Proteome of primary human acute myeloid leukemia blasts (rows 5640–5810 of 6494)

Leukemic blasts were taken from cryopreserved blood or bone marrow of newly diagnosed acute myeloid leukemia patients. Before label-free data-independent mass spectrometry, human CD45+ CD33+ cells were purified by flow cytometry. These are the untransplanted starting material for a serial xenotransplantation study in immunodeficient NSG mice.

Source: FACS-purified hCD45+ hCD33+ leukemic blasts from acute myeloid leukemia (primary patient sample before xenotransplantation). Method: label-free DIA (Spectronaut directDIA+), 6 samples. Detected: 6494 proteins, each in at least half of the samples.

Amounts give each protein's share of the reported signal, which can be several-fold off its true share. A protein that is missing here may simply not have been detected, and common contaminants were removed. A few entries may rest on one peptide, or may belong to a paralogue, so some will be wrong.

Oxysterols receptor LXR-beta (NR1H2) [P55055]: 7 ppm; Splicing factor 3B subunit 5 (SF3B5) [Q9BWJ5]: 7 ppm; DIS3-like exonuclease 1 (DIS3L) [Q8TF46]: 7 ppm; ATP-dependent RNA helicase DHX33 (DHX33) [Q9H6R0]: 7 ppm; Endophilin-B2 (SH3GLB2) [Q9NR46]: 6.9 ppm; Krueppel-like factor 3 (KLF3) [P57682]: 6.9 ppm; E3 ubiquitin-protein ligase SHPRH (SHPRH) [Q149N8]: 6.9 ppm; RNA-binding protein 47 (RBM47) [A0AV96]: 6.9 ppm, found in 4 of 6; Histone-lysine N-methyltransferase NSD2 (NSD2) [O96028]: 6.9 ppm; Sialic acid-binding Ig-like lectin 10 (SIGLEC10) [Q96LC7]: 6.9 ppm, found in 3 of 6; Versican core protein (VCAN) [P13611]: 6.9 ppm, found in 5 of 6; Peroxisomal targeting signal 1 receptor (PEX5) [P50542]: 6.9 ppm; Ras-specific guanine nucleotide-releasing factor RalGPS2 (RALGPS2) [Q86X27]: 6.9 ppm, found in 5 of 6.
Tax1-binding protein 1 (TAX1BP1) [Q86VP1]: 6.9 ppm; Transcription factor MafK (MAFK) [O60675]: 6.8 ppm; N-acyl-aromatic-L-amino acid amidohydrolase (carboxylate-forming) (ACY3) [Q96HD9]: 6.8 ppm, found in 5 of 6; Death-associated protein kinase 3 (DAPK3) [O43293]: 6.8 ppm; Embigin (EMB) [Q6PCB8]: 6.8 ppm; Histone-lysine N-methyltransferase 2C (KMT2C) [Q8NEZ4]: 6.8 ppm; Glia maturation factor beta (GMFB) [P60983]: 6.8 ppm; Monocarboxylate transporter 1 (SLC16A1) [P53985]: 6.8 ppm; Coiled-coil domain-containing protein 9 (CCDC9) [Q9Y3X0]: 6.8 ppm; CDK5 regulatory subunit-associated protein 2 (CDK5RAP2) [Q96SN8]: 6.8 ppm; Regulator of cell cycle RGCC (RGCC) [Q9H4X1]: 6.8 ppm, found in 4 of 6; Megakaryocyte-associated tyrosine-protein kinase (MATK) [P42679]: 6.8 ppm; Macoilin (MACO1) [Q8N5G2]: 6.8 ppm.
Pre-B-cell leukemia transcription factor 2 (PBX2) [P40425]: 6.8 ppm, found in 4 of 6; tRNA methyltransferase 10 homolog A (TRMT10A) [Q8TBZ6]: 6.8 ppm; Phytanoyl-CoA dioxygenase domain-containing protein 1 (PHYHD1) [Q5SRE7]: 6.8 ppm, found in 5 of 6; Arylsulfatase K (ARSK) [Q6UWY0]: 6.8 ppm; Lysine-specific demethylase 5A (KDM5A) [P29375]: 6.8 ppm; B-cell CLL/lymphoma 7 protein family member C (BCL7C) [Q8WUZ0]: 6.7 ppm; L-amino-acid oxidase (IL4I1) [Q96RQ9]: 6.7 ppm, found in 4 of 6; Sentrin-specific protease 2 (SENP2) [Q9HC62]: 6.7 ppm; Serine/threonine-protein kinase TAO2 (TAOK2) [Q9UL54]: 6.7 ppm; Centrosomal protein of 63 kDa (CEP63) [Q96MT8]: 6.7 ppm; Inositol-trisphosphate 3-kinase B (ITPKB) [P27987]: 6.7 ppm; Solute carrier family 38 member 10 (SLC38A10) [Q9HBR0]: 6.7 ppm; Zinc finger protein 280D (ZNF280D) [Q6N043]: 6.7 ppm.
Transcription factor SPT20 homolog (SUPT20H) [Q8NEM7]: 6.7 ppm; TGF-beta receptor type-1 (TGFBR1) [P36897]: 6.7 ppm, found in 5 of 6; Protein phosphatase inhibitor 2 (PPP1R2) [P41236]: 6.7 ppm; Acyl-CoA-binding domain-containing protein 6 (ACBD6) [Q9BR61]: 6.7 ppm, found in 5 of 6; Beta-parvin (PARVB) [Q9HBI1]: 6.7 ppm, found in 5 of 6; Centriolar coiled-coil protein of 110 kDa (CCP110) [O43303]: 6.6 ppm, found in 5 of 6; Prolyl endopeptidase-like (PREPL) [Q4J6C6]: 6.6 ppm, found in 5 of 6; Tectonin beta-propeller repeat-containing protein 2 (TECPR2) [O15040]: 6.6 ppm; Regulator of microtubule dynamics protein 2 (RMDN2) [Q96LZ7]: 6.6 ppm, found in 5 of 6; Autophagy-related protein 9A (Atg9a) [Q68FE2]: 6.6 ppm; WD repeat domain phosphoinositide-interacting protein 2 (WIPI2) [Q9Y4P8]: 6.6 ppm; Unconventional myosin-Vc (MYO5C) [Q9NQX4]: 6.5 ppm, found in 5 of 6; BTB/POZ domain-containing protein 2 (BTBD2) [Q9BX70]: 6.5 ppm.
Mitochondrial amidoxime reducing component 2 (MTARC2) [Q969Z3]: 6.5 ppm, found in 5 of 6; Glucose-6-phosphate exchanger SLC37A4 (SLC37A4) [O43826]: 6.5 ppm; Sialic acid-binding Ig-like lectin 9 (SIGLEC9) [Q9Y336]: 6.5 ppm, found in 3 of 6; Spectrin beta chain, non-erythrocytic 2 (SPTBN2) [O15020]: 6.5 ppm; Multiple inositol polyphosphate phosphatase 1 (MINPP1) [Q9UNW1]: 6.5 ppm; Transcription initiation factor IIA subunit 1 (GTF2A1) [P52655]: 6.5 ppm, found in 4 of 6; Nucleolar protein 12 (NOL12) [Q9UGY1]: 6.5 ppm; Vesicle-associated membrane protein 4 (Vamp4) [O70480]: 6.5 ppm, found in 5 of 6; PDZ domain-containing protein GIPC3 (GIPC3) [Q8TF64]: 6.5 ppm, found in 3 of 6; Arginine-hydroxylase NDUFAF5, mitochondrial (NDUFAF5) [Q5TEU4]: 6.5 ppm; Thymidylate synthase (TYMS) [P04818]: 6.5 ppm; Uridine-cytidine kinase 1 (UCK1) [Q9HA47]: 6.5 ppm; Zinc finger and BTB domain-containing protein 34 (ZBTB34) [Q8NCN2]: 6.5 ppm.
Integrator complex subunit 8 (INTS8) [Q75QN2]: 6.5 ppm; Transmembrane protein 231 (TMEM231) [Q9H6L2]: 6.5 ppm, found in 5 of 6; Cytochrome c oxidase assembly protein COX11, mitochondrial (COX11) [Q9Y6N1]: 6.5 ppm; Tonsoku-like protein (TONSL) [Q96HA7]: 6.4 ppm; Probable ATP-dependent RNA helicase DHX40 (DHX40) [Q8IX18]: 6.4 ppm; Pre-mRNA-splicing factor 38B (PRPF38B) [Q5VTL8]: 6.4 ppm; Clustered mitochondria protein homolog (CLUH) [O75153]: 6.4 ppm; Zinc finger protein 148 (ZNF148) [Q9UQR1]: 6.4 ppm; Bombesin receptor-activated protein C6orf89 (C6orf89) [Q6UWU4]: 6.4 ppm; Protein O-mannosyl-transferase 2 (POMT2) [Q9UKY4]: 6.4 ppm; DNA-directed RNA polymerase II subunit RPB1 (POLR2A) [P24928]: 6.4 ppm; Sterile alpha motif domain-containing protein 1 (SAMD1) [Q6SPF0]: 6.4 ppm; Homeobox and leucine zipper protein Homez (HOMEZ) [Q8IX15]: 6.4 ppm.
Centromere protein V (CENPV) [Q7Z7K6]: 6.4 ppm; Methenyltetrahydrofolate synthase domain-containing protein (MTHFSD) [Q2M296]: 6.4 ppm; Integrin alpha-2 (ITGA2) [P17301]: 6.4 ppm, found in 5 of 6; Chondroitin sulfate N-acetylgalactosaminyltransferase 2 (CSGALNACT2) [Q8N6G5]: 6.4 ppm, found in 5 of 6; Brefeldin A-inhibited guanine nucleotide-exchange protein 2 (ARFGEF2) [Q9Y6D5]: 6.4 ppm; Cyclin-dependent kinase 1 (CDK1) [P06493]: 6.4 ppm; Lysine-specific demethylase 5B (KDM5B) [Q9UGL1]: 6.4 ppm; Golgin subfamily A member 5 (GOLGA5) [Q8TBA6]: 6.4 ppm; Histone RNA hairpin-binding protein (SLBP) [Q14493]: 6.3 ppm; Zinc finger protein 318 (ZNF318) [Q5VUA4]: 6.3 ppm; Arf-GAP with SH3 domain, ANK repeat and PH domain-containing protein 1 (ASAP1) [Q9ULH1]: 6.3 ppm; Methylglutaconyl-CoA hydratase, mitochondrial (AUH) [Q13825]: 6.3 ppm, found in 5 of 6; Tectonic-3 (TCTN3) [Q6NUS6]: 6.3 ppm.
Arginine-glutamic acid dipeptide repeats protein (RERE) [Q9P2R6]: 6.3 ppm; E3 ubiquitin-protein ligase RNF170 (RNF170) [Q96K19]: 6.3 ppm, found in 5 of 6; Large subunit GTPase 1 homolog (LSG1) [Q9H089]: 6.3 ppm; BET1 homolog (BET1) [O15155]: 6.3 ppm; Transcription initiation factor TFIID subunit 8 (TAF8) [Q7Z7C8]: 6.3 ppm; Myristoylated alanine-rich C-kinase substrate (MARCKS) [P29966]: 6.3 ppm, found in 4 of 6; DNA repair protein RAD51 homolog 3 (RAD51C) [O43502]: 6.3 ppm; Lysine-specific demethylase 4B (KDM4B) [O94953]: 6.3 ppm; Regulator of G-protein signaling 19 (RGS19) [P49795]: 6.3 ppm, found in 4 of 6; TBC1 domain family member 8 (TBC1D8) [O95759]: 6.3 ppm, found in 3 of 6; FYVE, RhoGEF and PH domain-containing protein 4 (FGD4) [Q96M96]: 6.2 ppm, found in 3 of 6; Cysteine protease ATG4A (ATG4A) [Q8WYN0]: 6.2 ppm, found in 5 of 6; Ras-related protein Rab-9B (RAB9B) [Q9NP90]: 6.2 ppm.
YEATS domain-containing protein 2 (YEATS2) [Q9ULM3]: 6.2 ppm; Biogenesis of lysosome-related organelles complex 1 subunit 6 (BLOC1S6) [Q9UL45]: 6.2 ppm; U2 snRNP-associated SURP motif-containing protein (U2SURP) [O15042]: 6.2 ppm; E3 ubiquitin-protein ligase RNF25 (RNF25) [Q96BH1]: 6.2 ppm; CCAAT/enhancer-binding protein delta (CEBPD) [P49716]: 6.2 ppm, found in 3 of 6; Thioredoxin, mitochondrial (Txn2) [P97493]: 6.2 ppm; Zinc finger CCHC-type and RNA-binding motif-containing protein 1 (ZCRB1) [Q8TBF4]: 6.2 ppm; Winged helix repair factor 1 (WHR1) [P49842]: 6.1 ppm; Centrosomal protein of 120 kDa (CEP120) [Q8N960]: 6.1 ppm; Jerky protein homolog-like (Jrkl) [B2RRL2]: 6.1 ppm; BTB/POZ domain-containing adapter for CUL3-mediated RhoA degradation protein 3 (Kctd10) [Q922M3]: 6.1 ppm; IQ motif and SEC7 domain-containing protein 1 (IQSEC1) [Q6DN90]: 6.1 ppm, found in 4 of 6; Paraspeckle component 1 (PSPC1) [Q8WXF1]: 6.1 ppm.
Gamma-glutamylaminecyclotransferase (GGACT) [Q9BVM4]: 6.1 ppm, found in 5 of 6; Ras GTPase-activating protein 3 (RASA3) [Q14644]: 6.1 ppm; Eukaryotic elongation factor 2 kinase (EEF2K) [O00418]: 6.1 ppm; Ubiquilin-4 (UBQLN4) [Q9NRR5]: 6.1 ppm; Nucleolar and spindle-associated protein 1 (NUSAP1) [Q9BXS6]: 6.1 ppm, found in 3 of 6; Leukocyte immunoglobulin-like receptor subfamily A member 6 (LILRA6) [Q6PI73]: 6.1 ppm, found in 3 of 6; Serine/threonine-protein phosphatase 2A catalytic subunit beta isoform (PPP2CB) [P62714]: 6.1 ppm; Opioid growth factor receptor-like protein 1 (OGFRL1) [Q5TC84]: 6.1 ppm, found in 5 of 6; Mitogen-activated protein kinase kinase kinase 20 (MAP3K20) [Q9NYL2]: 6 ppm; Brain mitochondrial carrier protein 1 (SLC25A14) [O95258]: 6 ppm, found in 5 of 6; C-X-C chemokine receptor type 2 (CXCR2) [P25025]: 6 ppm, found in 4 of 6; Ubiquitin-conjugating enzyme E2 G2 (UBE2G2) [P60604]: 6 ppm; Microprocessor complex subunit DGCR8 (DGCR8) [Q8WYQ5]: 6 ppm, found in 5 of 6.
Lysine-specific demethylase 5C (KDM5C) [P41229]: 6 ppm; Solute carrier family 25 member 35 (SLC25A35) [Q3KQZ1]: 6 ppm; Integrin beta-7 (ITGB7) [P26010]: 6 ppm, found in 5 of 6; Sialic acid-binding Ig-like lectin 7 (SIGLEC7) [Q9Y286]: 6 ppm, found in 3 of 6; Centrin-2 (CETN2) [P41208]: 6 ppm; Membrane-associated progesterone receptor component 1 (PGRMC1) [O00264]: 6 ppm; Mitogen-activated protein kinase kinase kinase 2 (MAP3K2) [Q9Y2U5]: 5.9 ppm; Interferon regulatory factor 1 (IRF1) [P10914]: 5.9 ppm, found in 5 of 6; Acid sphingomyelinase-like phosphodiesterase 3b (SMPDL3B) [Q92485]: 5.9 ppm, found in 3 of 6; Adenylosuccinate synthetase isozyme 1 (ADSS1) [Q8N142]: 5.9 ppm; CD151 antigen (Cd151) [O35566]: 5.9 ppm; Tectonin beta-propeller repeat-containing protein 1 (TECPR1) [Q7Z6L1]: 5.9 ppm; Mothers against decapentaplegic homolog 1 (Smad1) [P70340]: 5.9 ppm.
Phosphatase and actin regulator 4 (PHACTR4) [Q8IZ21]: 5.9 ppm, found in 5 of 6; PIN2/TERF1-interacting telomerase inhibitor 1 (PINX1) [Q96BK5]: 5.9 ppm; Zinc finger protein 189 (ZNF189) [O75820]: 5.9 ppm, found in 4 of 6; Transmembrane emp24 domain-containing protein 3 (TMED3) [Q9Y3Q3]: 5.9 ppm, found in 4 of 6; Natural killer cell receptor 2B4 (CD244) [Q9BZW8]: 5.9 ppm, found in 4 of 6; Bridge-like lipid transfer protein family member 3A (BLTP3A) [Q6BDS2]: 5.9 ppm; PAN2-PAN3 deadenylation complex subunit PAN3 (PAN3) [Q58A45]: 5.9 ppm; Phosphatidylinositol 5-phosphate 4-kinase type-2 alpha (PIP4K2A) [P48426]: 5.9 ppm; DNA replication factor Cdt1 (CDT1) [Q9H211]: 5.9 ppm, found in 3 of 6; Ubiquitin carboxyl-terminal hydrolase 32 (USP32) [Q8NFA0]: 5.9 ppm, found in 4 of 6; GATOR2 complex protein WDR59 (WDR59) [Q6PJI9]: 5.9 ppm; Disintegrin and metalloproteinase domain-containing protein 8 (ADAM8) [P78325]: 5.9 ppm, found in 5 of 6; NADPH-dependent 3-demethoxyubiquinone 3-hydroxylase, mitochondrial (COQ7) [Q99807]: 5.8 ppm.
Kelch-like ECH-associated protein 1 (KEAP1) [Q14145]: 5.8 ppm; Phosphorylase b kinase regulatory subunit alpha, skeletal muscle isoform (PHKA1) [P46020]: 5.8 ppm, found in 3 of 6; E3 ubiquitin-protein ligase RNF135 (RNF135) [Q8IUD6]: 5.8 ppm, found in 4 of 6; Tripartite motif-containing protein 5 (TRIM5) [Q9C035]: 5.8 ppm; High affinity 3',5'-cyclic-AMP phosphodiesterase 7A (PDE7A) [Q13946]: 5.8 ppm; PSME3-interacting protein (PSME3IP1) [Q9GZU8]: 5.8 ppm; ATR-interacting protein (ATRIP) [Q8WXE1]: 5.8 ppm; Transducin-like enhancer protein 4 (TLE4) [Q04727]: 5.8 ppm, found in 5 of 6; Phosphatase and actin regulator 2 (PHACTR2) [O75167]: 5.8 ppm; Mothers against decapentaplegic homolog 3 (SMAD3) [P84022]: 5.8 ppm; Glutamine and serine-rich protein 1 (QSER1) [Q2KHR3]: 5.8 ppm; Glycogen synthase kinase-3 beta (GSK3B) [P49841]: 5.8 ppm; Ceruloplasmin (CP) [P00450]: 5.8 ppm.
E3 ubiquitin-protein ligase FANCL (FANCL) [Q9NW38]: 5.8 ppm, found in 5 of 6; Probable ATP-dependent RNA helicase DDX52 (DDX52) [Q9Y2R4]: 5.8 ppm.